**40S ribosomal protein S3a (Rps3a), Cricetulus griseus**

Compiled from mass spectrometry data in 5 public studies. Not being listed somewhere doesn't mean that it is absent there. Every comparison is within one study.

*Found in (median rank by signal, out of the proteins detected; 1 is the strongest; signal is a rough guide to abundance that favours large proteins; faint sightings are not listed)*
- V79 cells | no. 30 of 2200 (1 study)
- CHO-K1GS cells | no. 96 of 4700 (1 study)
- CHO-K1 cells | no. 150 of 4400 (3 studies, 74 to 180)

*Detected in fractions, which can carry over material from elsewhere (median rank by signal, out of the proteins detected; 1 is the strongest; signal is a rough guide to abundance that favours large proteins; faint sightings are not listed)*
- CHO cells, subcellular fractions pooled | no. 45 of 4600 (1 study)